**BMP 20:4_20:4**

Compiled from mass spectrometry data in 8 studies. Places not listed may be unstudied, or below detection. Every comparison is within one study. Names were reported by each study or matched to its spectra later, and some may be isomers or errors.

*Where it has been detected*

iPSC-derived microglia (Homo sapiens) — 2 studies
basal ganglia (Mus musculus) — 2 studies
cerebellum (Mus musculus) — 2 studies
cerebral cortex (Mus musculus) — 2 studies
hippocampus (Mus musculus) — 2 studies
hypothalamus (Mus musculus) — 2 studies
medulla (Mus musculus) — 2 studies
midbrain (Mus musculus) — 2 studies
olfactory bulb (Mus musculus) — 2 studies
pons (Mus musculus) — 2 studies
thalamus (Mus musculus) — 2 studies
cerebrum (Mus musculus) — 1 study
brain (Mus musculus) — 1 study
microglia (Mus musculus) — 1 study
cortex (Mus musculus) — 1 study

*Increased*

GBA1 knockout vs wild type, in human iPSC-derived microglia-like cells (iMG): 2.1× (n=3)